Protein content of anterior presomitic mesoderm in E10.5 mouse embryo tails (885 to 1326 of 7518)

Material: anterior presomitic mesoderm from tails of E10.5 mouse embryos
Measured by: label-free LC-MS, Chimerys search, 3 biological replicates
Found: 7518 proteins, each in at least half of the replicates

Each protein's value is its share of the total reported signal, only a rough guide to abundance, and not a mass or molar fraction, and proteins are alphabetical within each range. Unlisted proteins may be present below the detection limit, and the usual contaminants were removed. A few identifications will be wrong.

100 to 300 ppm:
Abcf1 ATP-binding cassette sub-family F member 1 [Q6P542]
Acaa2 3-ketoacyl-CoA thiolase, mitochondrial [Q8BWT1]
Acad9 Complex I assembly factor ACAD9, mitochondrial [Q8JZN5]
Acadl Long-chain-specific acyl-CoA dehydrogenase, mitochondrial [A0A0R4J083]
Acot7 Cytosolic acyl coenzyme A thioester hydrolase [E9PYH2]
Actr1a Alpha-centractin [P61164]
Actr2 Actin-related protein 2 [P61161]
Adk Adenosine kinase [P55264]
Agps Alkylglycerone-phosphate synthase [A2AL50]
Agrn Agrin [M0QWP1]
Ahctf1 Protein ELYS [Q8CJF7]
Ahcyl1 S-adenosylhomocysteine hydrolase-like protein 1 [Q80SW1]
Ahnak AHNAK nucleoprotein (desmoyokin) [E9Q616]
Aifm1 Apoptosis-inducing factor 1, mitochondrial [Q9Z0X1]
Aimp2 Aminoacyl tRNA synthase complex-interacting multifunctional protein 2 [Q8R010]
Akap8 A kinase (PRKA) anchor protein 8 [Q059U9]
Akr7a2 Aflatoxin B1 aldehyde reductase member 2 [Q8CG76]
Alad Delta-aminolevulinic acid dehydratase [P10518]
Aldh7a1 Alpha-aminoadipic semialdehyde dehydrogenase [Q9DBF1]
Alyref THO complex subunit 4 [O08583]
Anapc1 Anaphase promoting complex subunit 1 [B7ZNX2]
Ankrd17 Ankyrin repeat domain-containing protein 17 [Q99NH0]
Ap1g1 AP-1 complex subunit gamma-1 [P22892]
Ap3b1 AP-3 complex subunit beta-1 [Q9Z1T1]
Apeh Acylamino-acid-releasing enzyme [Q8R146]
Apoa1 Apolipoprotein A-I [Q00623]
Apob Apolipoprotein B-100 [E9Q414]
Aprt Adenine phosphoribosyltransferase [P08030]
Aqr RNA helicase aquarius [Q8CFQ3]
Arf5 ADP-ribosylation factor 5 [P84084]
Arglu1 Arginine and glutamate-rich protein 1 [Q3UL36]
Arhgef2 Rho guanine nucleotide exchange factor 2 [Q60875]
Arid3b AT-rich interactive domain-containing protein 3B [Q9Z1N7]
Arpc1a Actin-related protein 2/3 complex subunit 1A [Q9R0Q6]
Arpc4 Actin-related protein 2/3 complex subunit 4 [P59999]
Asns Asparagine synthetase [glutamine-hydrolyzing] [Q61024]
Atad3a ATPase family AAA domain-containing protein 3A [Q925I1]
Atp5d ATP synthase, H+ transporting, mitochondrial F1 complex, delta subunit, isoform CRA_c [Q4FK74]
Atp5me ATP synthase F(0) complex subunit e, mitochondrial [Q06185]
Atp5mf ATP synthase F(0) complex subunit f, mitochondrial [P56135]
Atp5pb ATP synthase, H+ transporting, mitochondrial F0 complex, subunit b, isoform 1 [Q5I0W0]
Atp5pf ATP synthase peripheral stalk subunit F6, mitochondrial [P97450]
Atp6v1b2 Uncharacterized protein [A0A1S6GWG6]
Atrx Transcriptional regulator ATRX [Q61687]
Bag1 BAG family molecular chaperone regulator 1 [A0A1L1SRT0]
Bag6 Large proline-rich protein BAG6 [Q3UF95]
Birc6 Uncharacterized protein [A0A1S6GWH6]
Brd4 Bromodomain-containing protein 4 [Q3UH70]
Brix1 Ribosome biogenesis protein BRX1 homolog [Q9DCA5]
Btf3 Transcription factor BTF3 [Q64152]
Bud31 Protein BUD31 homolog [Q6PGH1]
Bysl Bystin [O54825]
Bzw2 eIF5-mimic protein 1 [Q91VK1]
C1qbp Complement component 1 Q subcomponent-binding protein, mitochondrial [Q8R5L1]
Ca2 Carbonic anhydrase 2 [P00920]
Cab39 Calcium-binding protein 39 [Q06138]
Capn2 Calpain-2 catalytic subunit [O08529]
Capza1 F-actin-capping protein subunit alpha-1 [P47753]
Capza2 Capping protein (Actin filament) muscle Z-line, alpha 2, isoform CRA_c [Q5DQJ3]
Carm1 Histone-arginine methyltransferase CARM1 [D3YUP1]
Cars1 Cysteine--tRNA ligase, cytoplasmic [Q9ER72]
Cask Peripheral plasma membrane protein CASK [O70589]
Casp6 Caspase-6 [O08738]
Cbx1 Chromobox protein homolog 1 [P83917]
Ccar1 Cell division cycle and apoptosis regulator protein 1 [Q8CH18]
Ccdc43 Coiled-coil domain-containing protein 43 [E9Q2S9]
Ccs Copper chaperone for superoxide dismutase [Q9WU84]
Cct6b Chaperonin containing Tcp1, subunit 6b (Zeta) [Q497N0]
Cdk11b Cyclin-dependent kinase 11B [P24788]
Cdk2 Cyclin-dependent kinase 2 [P97377]
Cdk4 Cyclin-dependent kinase 4 [P30285]
Cdv3 Protein CDV3 [Q4VAA2]
Cep131 Centrosomal protein of 131 kDa [J3QMP9]
Cherp Calcium homeostasis endoplasmic reticulum protein [A0A1D5RL92]
Chtop Chromatin target of PRMT1 protein [Q9CY57]
Ckb Creatine kinase B-type [Q04447]
Clint1 Clathrin interactor 1 [Q5SUH7]
Clta Clathrin light chain [Q6PFA2]
Cluh Clustered mitochondria protein homolog [A0A0R4J140]
Cndp2 Cytosolic non-specific dipeptidase [Q9D1A2]
Cnpy2 Protein canopy homolog 2 [Q9QXT0]
Col18a1 Collagen alpha-1(XVIII) chain [E9QPX1]
Copg2 Coatomer subunit gamma-2 [Q9QXK3]
Cops3 COP9 signalosome complex subunit 3 [O88543]
Cops5 COP9 signalosome complex subunit 5 [O35864]
Cops6 COP9 (Constitutive photomorphogenic) homolog, subunit 6 (Arabidopsis thaliana), isoform CRA_b [Q3UIT2]
Coro1b Coronin [A2RS22]
Cpsf1 Cleavage and polyadenylation specificity factor subunit 1 [Q9EPU4]
Cpsf3 Putative uncharacterized protein [Q3U057]
Cpsf6 Cleavage and polyadenylation-specificity factor subunit 6 [H3BJW3]
Crkl Crk-like protein [P47941]
Csnk2b Casein kinase II subunit beta [N0E4C0]
Cstf1 Cleavage stimulation factor subunit 1 [Q99LC2]
Ctbp2 C-terminal-binding protein 2 [P56546]
Ctnnbl1 Putative uncharacterized protein [Q3UJX2]
Cul2 MKIAA4106 protein [Q571A2]
Cul5 Cullin 5 [G3X914]
Cyb5a Cytochrome b-5, isoform CRA_d [Q544Z9]
Cyb5r3 NADH-cytochrome b5 reductase 3 [Q9DCN2]
Cyc1 Cytochrome c1, heme protein, mitochondrial [Q9D0M3]
Cyp51a1 Lanosterol 14-alpha demethylase [Q8K0C4]
Dbnl Drebrin-like protein [Q62418]
Dcps m7GpppX diphosphatase [Q9DAR7]
Dctn2 Dynactin 2 [Q3TPZ5]
Ddah2 Putative hydrolase DDAH2 [Q99LD8]
Ddx18 RNA helicase [B2RUM8]
Ddx27 Probable ATP-dependent RNA helicase DDX27 [Q921N6]
Ddx39a Putative uncharacterized protein [Q3T9L0]
Dhfr Dihydrofolate reductase [P00375]
Dhx29 ATP-dependent RNA helicase DHX29 [Q6PGC1]
Dhx30 ATP-dependent RNA helicase DHX30 [Q99PU8]
Dicer1 Endoribonuclease Dicer [F8VQ54]
Dis3 Exosome complex exonuclease RRP44 [Q9CSH3]
Dlst Dihydrolipoyllysine-residue succinyltransferase component of 2-oxoglutarate dehydrogenase complex, mitochondrial [Q9D2G2]
Dnajc13 DnaJ heat shock protein family (Hsp40) member C13 [G3X922]
Dnajc2 DnaJ homolog subfamily C member 2 [P54103]
Dnpep Aspartyl aminopeptidase [Q3TVK3]
Dpysl3 Dihydropyrimidinase-related protein 3 [E9PWE8]
Drg2 Developmentally-regulated GTP-binding protein 2 [Q9QXB9]
Dsp Desmoplakin [E9Q557]
Dync1i2 Cytoplasmic dynein 1 intermediate chain 2 [Q3TPJ8]
Dync1li1 Dynein cytoplasmic 1 light intermediate chain 1 [Q3TWG5]
Ecpas Proteasome adapter and scaffold protein ECM29 [Q6PDI5]
Ehmt1 Histone-lysine N-methyltransferase EHMT1 [A0A0H2UH19]
Eif3j2 Eukaryotic translation initiation factor 3 subunit J-B [Q66JS6]
Eif3k Eukaryotic translation initiation factor 3 subunit K [Q9DBZ5]
Eif4e Putative uncharacterized protein [Q3TK95]
Eif4g3 Eukaryotic translation initiation factor 4 gamma 3 [A0A0N4SVL0]
Eml4 Echinoderm microtubule-associated protein-like 4 [F8WJ93]
Enah Protein enabled homolog [E9QKR1]
Epb41 Protein 4.1 [A2A841]
Epm2aip1 EPM2A-interacting protein 1 [Q8VEH5]
Eps15l1 Epidermal growth factor receptor substrate 15-like 1 [Q60902]
Erh Enhancer of rudimentary homolog [G3UW85]
Erp44 Endoplasmic reticulum resident protein 44 [Q9D1Q6]
Faf1 FAS-associated factor 1 [P54731]
FAM120A Constitutive coactivator of PPAR-gamma-like protein 1 [Q6A0A9]
Fam162a Protein FAM162A [Q9D6U8]
Fam98b Protein FAM98B [Q80VD1]
Fbln1 Fibulin-1 [Q08879]
Fermt2 Fermitin family homolog 2 [Q8CIB5]
Fkbp10 Peptidyl-prolyl cis-trans isomerase FKBP10 [Q61576]
Fkbp5 Peptidylprolyl isomerase [Q4FJN2]
Ftl1 Ferritin [Q9CPX4]
Fxr2 Fragile X mental retardation syndrome-related protein 2 [Q6P5B5]
Fyn Tyrosine-protein kinase Fyn [P39688]
Gabarapl2 Gamma-aminobutyric acid receptor-associated protein-like 2 [P60521]
Gapvd1 GTPase-activating protein and VPS9 domain-containing protein 1 [Q6PAR5]
Gatad2a Transcriptional repressor p66 alpha [E9QMN5]
Gatad2b Transcriptional repressor p66-beta [Q8VHR5]
Gfpt1 Glutamine--fructose-6-phosphate aminotransferase [isomerizing] 1 [P47856]
Gmfb Glia maturation factor beta [A7VJ98]
Gnb1 Putative uncharacterized protein [Q3U1B1]
Gnl3 Guanine nucleotide-binding protein-like 3 [Q8CI11]
Gpc1 Glypican-1 [Q9QZF2]
Gpx1 Glutathione peroxidase 1 [P11352]
Grb2 Putative uncharacterized protein [Q3U1Q4]
Grpel1 GrpE protein homolog [Q3UTB8]
Gsk3b Glycogen synthase kinase-3 beta [E9QAQ5]
Gsta4 Glutathione S-transferase A4 [P24472]
Gstm5 Glutathione S-transferase Mu 5 [P48774]
Gtf3c1 General transcription factor 3C polypeptide 1 [Q8K284]
Gtf3c4 Putative uncharacterized protein [Q3UAY3]
H1f10 H1 histone family, member X [Q80ZM5]
Hat1 Histone acetyltransferase type B catalytic subunit [Q8BY71]
Hbat1 Alpha-globin [A8DUV3]
Hdgf Hepatoma-derived growth factor [P51859]
Hells Lymphocyte-specific helicase [Q60848]
Helz Probable helicase with zinc finger domain [Q6DFV5]
Hip1 Huntingtin-interacting protein 1 [Q8VD75]
Hmga1 High mobility group protein HMG-I/HMG-Y [P17095]
Hmga2 High mobility group protein HMGI-C [Q6NSP9]
Hnrnpdl Heterogeneous nuclear ribonucleoprotein D-like [D3YTQ3]
Hnrnpul1 Heterogeneous nuclear ribonucleoprotein U-like protein 1 [Q8VDM6]
Hprt1 Hypoxanthine-guanine phosphoribosyltransferase [P00493]
Hsd17b12 Very-long-chain 3-oxoacyl-CoA reductase [O70503]
Hspa14 Heat shock 70 kDa protein 14 [Q99M31]
Htatsf1 17S U2 SnRNP complex component HTATSF1 [Q8BGC0]
Ik Putative uncharacterized protein [Q8C2T9]
Ilk Scaffold protein ILK [O55222]
Impa1 Inositol monophosphatase 1 [O55023]
Ipo11 Importin-11 [Q8K2V6]
Isyna1 Inositol-3-phosphate synthase 1 [Q9JHU9]
Itga5 Integrin alpha-5 [P11688]
Jpt2 Jupiter microtubule associated homolog 2 [Q6PGH2]
Kdm3b Lysine-specific demethylase 3B [Q6ZPY7]
Kdm5b Lysine-specific demethylase 5B [Q80Y84]
Kif11 Kinesin-like protein KIF11 [Q6P9P6]
Kif4 Chromosome-associated kinesin KIF4 [P33174]
Klc1 Kinesin light chain 1 [Q8CD76]
Kpna3 Importin subunit alpha-4 [O35344]
Krt18 Keratin, type I cytoskeletal 18 [P05784]
Lamc1 Laminin subunit gamma-1 [F8VQJ3]
Larp1 La-related protein 1 [Q6ZQ58]
Larp7 La-related protein 7 [Q05CL8]
Las1l Ribosomal biogenesis protein LAS1L [A2BE28]
Lima1 LIM domain and actin-binding protein 1 [Q9ERG0]
Limch1 LIM and calponin homology domains-containing protein 1 [D3YU22]
Lin28a Protein lin-28 homolog A [Q8K3Y3]
Lrrc47 Leucine-rich repeat-containing protein 47 [E9PV22]
Lsm4 LSM4 homolog, U6 small nuclear RNA associated (S. cerevisiae), isoform CRA_b [Q9CY46]
Luc7l3 Luc7-like protein 3 [Q5SUF2]
Lyar Cell growth-regulating nucleolar protein [Q08288]
Mad2l1 MAD2 mitotic arrest deficient-like 1 (Yeast) [Q5HZH8]
Magohb Mago nashi protein [A0A023T778]
Manf Mesencephalic astrocyte-derived neurotrophic factor [Q9CXI5]
Map1b Microtubule-associated protein 1B [P14873]
Map2k2 Dual specificity mitogen-activated protein kinase kinase 2 [Q63932]
Mat2b Methionine adenosyltransferase 2 subunit beta [Q99LB6]
Mcmbp Mini-chromosome maintenance complex-binding protein [Q8R3C0]
Mdk Putative uncharacterized protein [Q8BN87]
Metap1 Methionine aminopeptidase 1 [Q8BP48]
Mical1 [F-actin]-monooxygenase MICAL1 [Q8VDP3]
mKIAA0617 MKIAA0617 protein [Q6ZQ84]
Mogs Putative uncharacterized protein [Q3U026]
Mrto4 Ribosome assembly factor mrt4 [A2AMU9]
Msi1 RNA-binding protein Musashi homolog 1 [Q61474]
Mtch1 Mitochondrial carrier homolog 1 [Q791T5]
Myg1 MYG1 exonuclease [Q9JK81]
Naa10 N-acetyltransferase ARD1 homolog (S. cerevisiae), isoform CRA_e [Q540H0]
Naa25 N-alpha-acetyltransferase 25, NatB auxiliary subunit [Q8BWZ3]
Nampt Nicotinamide phosphoribosyltransferase [Q99KQ4]
Napa Alpha-soluble NSF attachment protein [Q9DB05]
Ncapg Non-SMC condensin I complex, subunit G [E9PWG6]
Ncaph Condensin complex subunit 2 [Q8C156]
Nckap1 Nck-associated protein 1 [A2AS98]
Ndufs2 NADH dehydrogenase [ubiquinone] iron-sulfur protein 2, mitochondrial [Q91WD5]
Nherf1 Na(+)/H(+) exchange regulatory cofactor NHE-RF1 [P70441]
Nifk MKI67 FHA domain-interacting nucleolar phosphoprotein [Q91VE6]
Nisch Nischarin [Q80TM9]
Nmral1 NmrA-like family domain-containing protein 1 [Q8K2T1]
Nmt1 Glycylpeptide N-tetradecanoyltransferase 1 [O70310]
Nop16 Nucleolar protein 16 [Q9CPT5]
Nsf Vesicle-fusing ATPase [P46460]
Nucb1 Nucleobindin-1 [Q02819]
Nudt5 ADP-sugar pyrophosphatase [Q9JKX6]
Nup107 Nuclear pore complex protein Nup107 [Q8BH74]
Nup153 Nuclear pore complex protein Nup153 [E9Q3G8]
Nup160 Nuclear pore complex protein Nup160 [Q9Z0W3]
Nup188 Nucleoporin NUP188 [Q6ZQH8]
Nup214 Nuclear pore complex protein Nup214 [Q80U93]
Nup85 Nuclear pore complex protein Nup85 [Q8R480]
Nvl Nuclear valosin-containing protein-like [Q9DBY8]
Nxf1 Nuclear RNA export factor 1 [Q99JX7]
Nxn Nucleoredoxin [P97346]
Obsl1 Obscurin-like protein 1 [D3YYU8]
Oga Protein O-GlcNAcase [Q9EQQ9]
Oxsr1 Serine/threonine-protein kinase OSR1 [Q6P9R2]
P3h1 Prolyl 3-hydroxylase 1 [A2A7Q5]
P4ha1 Putative uncharacterized protein [Q3UF16]
Pabpn1 Polyadenylate-binding protein 2 [G3UY42]
Pafah1b2 Platelet-activating factor acetylhydrolase IB subunit alpha2 [Q61206]
Palld Palladin [Q9ET54]
Papola Putative uncharacterized protein [Q3V141]
Pask PAS domain containing serine/threonine kinase [B9EKC1]
Pbdc1 Protein PBDC1 [Q9D0B6]
Pbrm1 Protein polybromo-1 [F8VQD1]
Pcm1 Pericentriolar material 1 [B2RSW8]
Pcx Pyruvate carboxylase [E9QPD7]
Pdcd11 Protein RRP5 homolog [Q6NS46]
Pdcd5 Programmed cell death protein 5 [Q564F6]
Pds5a Sister chromatid cohesion protein PDS5 homolog A [E9QPI5]
Pelp1 Proline, glutamic acid and leucine rich protein 1 [A0A158SIT8]
Pepd Peptidase D [A2RS23]
Pes1 Pescadillo homolog [Q9EQ61]
Pfdn2 Prefoldin subunit 2 [O70591]
Pgls 6-phosphogluconolactonase [Q9CQ60]
Phf6 PHD finger protein 6 [Q9D4J7]
Picalm MKIAA4114 protein [Q570Z8]
Pitpnb Phosphatidylinositol transfer protein beta isoform [Q8JZZ5]
Plcg1 1-phosphatidylinositol 4,5-bisphosphate phosphodiesterase gamma-1 [Q62077]
Pls3 Putative uncharacterized protein [Q3UJG9]
Pmpcb Mitochondrial-processing peptidase subunit beta [Q9CXT8]
Poldip3 MKIAA1649 protein [Q571G8]
Polr2e DNA-directed RNA polymerases I, II, and III subunit RPABC1 [Q80UW8]
Por NADPH--cytochrome P450 reductase [P37040]
Ppm1g Protein phosphatase 1G [Q61074]
Ppp1r12a Protein phosphatase 1 regulatory subunit 12A [Q9DBR7]
Ppp1r7 Protein phosphatase 1 regulatory subunit 7 [Q3UM45]
Ppp1r8 Nuclear inhibitor of protein phosphatase 1 [Q8R3G1]
Ppp2r5d Protein phosphatase 2, regulatory subunit B (B56), delta isoform, isoform CRA_a [Q7TNL5]
Ppp4r3a Serine/threonine-protein phosphatase 4 regulatory subunit 3A [E9Q481]
Ppp5c Serine/threonine-protein phosphatase 5 [Q60676]
Ppp6r3 SAPS domain family, member 3, isoform CRA_c [G5E8R4]
Prdx4 Peroxiredoxin-4 [O08807]
Prpf4 PRP4 pre-mRNA processing factor 4 homolog (Yeast) [Q059T9]
Prpf40a Pre-mRNA-processing factor 40 homolog A [Q9R1C7]
Prpf4b MKIAA0536 protein [C7G3P2]
Prrc2a Protein PRRC2A [Q7TSC1]
Psap Putative uncharacterized protein [Q3TWL8]
Psmd4 Putative uncharacterized protein [Q3ULG4]
Psmd5 26S proteasome non-ATPase regulatory subunit 5 [Q8BJY1]
Psmd8 26S proteasome non-ATPase regulatory subunit 8 [Q9CX56]
PSME2b MCG22048, isoform CRA_c [Q5SVP3]
Psme3 Proteasome activator complex subunit 3 [P61290]
Pspc1 Paraspeckle component 1 [Q8R326]
Ptpa Serine/threonine-protein phosphatase 2A activator [P58389]
Ptpn11 Tyrosine-protein phosphatase non-receptor type 11 [P35235]
Pum1 Putative uncharacterized protein [Q3UR00]
Pum3 Pumilio homolog 3 [A0A0N4SUH4]
Pycr2 Pyrroline-5-carboxylate reductase [Q3TMZ1]
Qdpr Dihydropteridine reductase [Q8BVI4]
Rab14 RAB14 protein [Q50HX2]
Rab15 Ras-related protein Rab-15 [Q0PD40]
Rab18 Ras-related protein Rab-18 [P35293]
Rab2a RAB2, member RAS oncogene family [Q0PD65]
Rab35 Ras-related protein Rab-35 [Q6PHN9]
Rab5c Putative uncharacterized protein [Q3TJ39]
Rad21 RAD21 homolog (S. pombe) [A1L366]
Rae1 mRNA export factor [Q8C570]
Ranbp3 Ran-binding protein 3 [Q9CT10]
Raver1 Ribonucleoprotein PTB-binding 1 [Q9CW46]
Rbm12 RNA-binding protein 12 [Q8R4X3]
Rbm15 RNA-binding protein 15 [Q0VBL3]
Rbm8a RNA-binding protein 8A [Q9CWZ3]
Rbp1 Putative uncharacterized protein [Q58EU7]
Rcc1 Rcc1 protein [Q6PFB2]
Rcn2 Putative uncharacterized protein [Q3TE95]
Rfc2 Replication factor C subunit 2 [Q9WUK4]
Rfc3 Replication factor C subunit 3 [Q8R323]
Rfc4 Putative uncharacterized protein [Q3UI84]
Rfc5 Putative uncharacterized protein [Q3UDK3]
Rgs12 Regulator of G-protein-signaling 12 [E9Q652]
Rnf213 E3 ubiquitin-protein ligase RNF213 [E9Q555]
Rnpep Aminopeptidase B [Q8VCT3]
Rnps1 RNA-binding protein with serine-rich domain 1 [Q99M28]
Robo2 ROBO2 isoform a [Q19AB3]
Rpa2 Replication protein A2 [Q99KL9]
Rps27l Small ribosomal subunit protein eS27-like [Q6ZWY3]
Rps6ka1 Rps6ka1 protein [Q810V8]
Rras2 Ras-related protein R-Ras2 [P62071]
Rrp1b Ribosomal RNA processing protein 1 homolog B [Q91YK2]
Rrs1 MKIAA0112 protein [Q80U76]
Rsf1 Remodeling and spacing factor 1 [E9PWW9]
Rtf1 RNA polymerase-associated protein RTF1 homolog [A2AQ19]
RTRAF RNA transcription, translation and transport factor protein [Q9CQE8]
Safb Scaffold attachment factor B1 [D3YXK2]
Safb2 Scaffold attachment factor B2 [Q80YR5]
Sall4 Sal-like protein 4 [Q8BX22]
Samhd1 Deoxynucleoside triphosphate triphosphohydrolase SAMHD1 [Q60710]
Sap18b Histone deacetylase complex subunit SAP18 [E9Q317]
Sar1a GTP-binding protein SAR1a [Q99JZ4]
Sec23b Putative uncharacterized protein [Q3TIS3]
Sec23ip SEC23-interacting protein [G3X928]
Sec24c Sec24 related gene family, member C (S. cerevisiae) [Q8CGF4]
Sec61a1 Protein transport protein Sec61 subunit alpha isoform 1 [P61620]
Sec61b Protein transport protein Sec61 subunit beta [Q9CQS8]
Sf3a2 Splicing factor 3A subunit 2 [G3UVU2]
Sfn 14-3-3 protein sigma [O70456]
Sfxn1 Sideroflexin-1 [Q99JR1]
Sgta Putative uncharacterized protein [Q3TN35]
Sh3bgrl Adapter Sh3bgrl [Q9JJU8]
Sh3gl1 Putative uncharacterized protein [Q3TRJ7]
Sin3a Paired amphipathic helix protein Sin3a [Q60520]
Skic8 Superkiller complex protein 8 [A0MNP4]
Slc25a11 Putative uncharacterized protein [Q5SX53]
Slc2a1 Solute carrier family 2, facilitated glucose transporter member 1 [P17809]
Smarcd1 SWI/SNF-related matrix-associated actin-dependent regulator of chromatin subfamily D member 1 [Q61466]
Smarce1 SWI/SNF-related matrix-associated actin-dependent regulator of chromatin subfamily E member 1 [O54941]
Snrnp40 U5 small nuclear ribonucleoprotein 40 kDa protein [Q6PE01]
Snrpf Snrpf protein [Q6NZQ3]
Snrpg Small nuclear ribonucleoprotein G [P62309]
Snx1 Putative uncharacterized protein [Q3U4S1]
Snx2 Sorting nexin-2 [Q9CWK8]
Snx6 Sorting nexin-6 [Q6P8X1]
Spr Sepiapterin reductase [Q64105]
Srp54 Signal recognition particle subunit SRP54 [P14576]
Srp72 Signal recognition particle subunit SRP72 [F8VQC1]
Srpk1 SRSF protein kinase 1 [O70551]
Srsf10 Putative uncharacterized protein [Q3UYX6]
Srsf5 MCG7614, isoform CRA_c [Q9D8S5]
Srsf9 Serine/arginine-rich splicing factor 9 [Q9D0B0]
Stat3 Signal transducer and activator of transcription 3 [P42227]
Stoml2 Stomatin-like protein 2, mitochondrial [Q99JB2]
Sucla2 Succinate-CoA ligase subunit beta [Q3U6C7]
Suclg1 Succinate--CoA ligase [ADP/GDP-forming] subunit alpha, mitochondrial [Q9WUM5]
Suclg2 Succinate--CoA ligase [GDP-forming] subunit beta, mitochondrial [Q9Z2I8]
Sympk Symplekin [Q80X82]
Taf15 TAF15 RNA polymerase II, TATA box binding protein (TBP)-associated factor [Q8BQ46]
Tbl3 Transducin beta-like protein 3 [Q8C4J7]
Tcea1 Transcription elongation factor A protein 1 [P10711]
Tecr Very-long-chain enoyl-CoA reductase [Q9CY27]
Tenm4 Teneurin-4 [Q3UHK6]
Thoc1 THO complex subunit 1 [Q8R3N6]
Tial1 Nucleolysin TIAR [P70318]
Timm50 Mitochondrial import inner membrane translocase subunit TIM50 [Q9D880]
Tjp2 Tight junction protein 2 [Q9Z0U1]
Tma7 Translation machinery-associated protein 7 [Q8K003]
Tmsb4x Thymosin beta-4 [P20065]
Tnpo3 Transportin-3 [Q6P2B1]
Tp53bp1 TP53-binding protein 1 [P70399]
Tpm2 Tropomyosin beta chain [A2AIM4]
Tra2a Transformer-2 protein homolog alpha [E9QP00]
Trip12 E3 ubiquitin-protein ligase TRIP12 [G5E870]
Trrap Transformation/transcription domain-associated protein [E9QLK7]
Tsn Translin [Q62348]
Tsnax Translin-associated protein X [Q9QZE7]
Tut4 Terminal uridylyltransferase 4 [A2A8R7]
Twf1 Twinfilin-1 [Q91YR1]
Txlna Putative uncharacterized protein [Q3UD58]
Txndc12 Thioredoxin domain-containing protein 12 [Q9CQU0]
Tyms Thymidylate synthase [P07607]
U2surp U2 snRNP-associated SURP motif-containing protein [Q6NV83]
Uba6 Ubiquitin-like modifier-activating enzyme 6 [Q8C7R4]
Ube2k Huntingtin interacting protein 2, isoform CRA_e [Q6ZWQ6]
Ube2l3 Putative uncharacterized protein [Q3TIH9]
Ube2m NEDD8-conjugating enzyme Ubc12 [P61082]
Ube2o (E3-independent) E2 ubiquitin-conjugating enzyme UBE2O [Q6ZPJ3]
Ube4b Ubiquitin conjugation factor E4 B [Q9ES00]
Ubqln2 Ubiquilin-2 [Q9QZM0]
Ubqln4 Ubiquilin-4 [Q99NB8]
Ubr5 E3 ubiquitin-protein ligase UBR5 [E9Q2H1]
Uchl1 Ubiquitin carboxyl-terminal hydrolase isozyme L1 [Q9R0P9]
Uchl3 Ubiquitin carboxyl-terminal hydrolase isozyme L3 [Q9JKB1]
Uchl5 Ubiquitin carboxyl-terminal hydrolase isozyme L5 [Q9WUP7]
Ugdh UDP-glucose 6-dehydrogenase [Q3TS38]
Unk RING finger protein unkempt homolog [Q8BL48]
Upf2 Regulator of nonsense transcripts 2 [A2AT37]
Uqcrfs1 Cytochrome b-c1 complex subunit Rieske, mitochondrial [Q9CR68]
Urod Uroporphyrinogen decarboxylase [P70697]
Uso1 General vesicular transport factor p115 [Q9Z1Z0]
Usp10 Ubiquitin carboxyl-terminal hydrolase 10 [P52479]
Vapa Vesicle-associated membrane protein-associated protein A [Q9WV55]
Vasp Vasodilator-stimulated phosphoprotein [P70460]
Vps29 Vacuolar protein sorting-associated protein 29 [Q9QZ88]
Vps4b Putative uncharacterized protein [Q3TN07]
Wbp11 Putative uncharacterized protein [Q3U6Q1]
Wdhd1 WD repeat and HMG-box DNA-binding protein 1 [E9QPB3]
Wdr18 WD repeat-containing protein 18 [Q4VBE8]
Wdr36 WD repeat domain 36 [Q3TAQ9]
Wdr43 WD repeat-containing protein 43 [Q6ZQL4]
Wdr5 WD repeat-containing protein 5 [P61965]
Wdr6 Putative uncharacterized protein [Q3TEZ2]
Wdr77 Methylosome protein WDR77 [Q99J09]
Wnt5a Protein Wnt-5a [P22725]
Xpnpep1 Putative uncharacterized protein [Q3UE92]
Xpo7 Exportin-7 [Q9EPK7]
Ylpm1 YLP motif-containing protein 1 [D3YWX2]
Ythdf3 YTH domain-containing family protein 3 [Q8BYK6]
Zc3h15 Zinc finger CCCH domain-containing protein 15 [Q3TIV5]
Zfp326 Zinc finger protein 326 [A0A0R4J098]
Zfr Zinc finger RNA-binding protein [O88532]